SM with a 23:2 acyl chain

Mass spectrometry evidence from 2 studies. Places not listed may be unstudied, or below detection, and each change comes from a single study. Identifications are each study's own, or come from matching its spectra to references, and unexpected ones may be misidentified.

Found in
epididymal adipose tissue (Mus musculus) — 1 study
cerebral cortex (Mus musculus) — 1 study
liver (Mus musculus) — 1 study